## Structural maintenance of chromosomes-like protein, putative (DUF3531) (At5g08400) in Arabidopsis thaliana [AT5G08400]

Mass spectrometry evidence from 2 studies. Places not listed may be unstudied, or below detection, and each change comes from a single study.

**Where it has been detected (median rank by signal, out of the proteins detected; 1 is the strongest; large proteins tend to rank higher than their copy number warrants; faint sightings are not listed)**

- whole plant: #5400 of 10000 (1 study)

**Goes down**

- Arabidopsis thaliana Col-0 plants | nitrogen starvation vs control with nitrogen | quantified only in control (n=4)
- Arabidopsis thaliana plants | nitrogen starvation vs control with nitrogen, in atg8 nine-gene mutant | quantified only in atg8 control (n=4)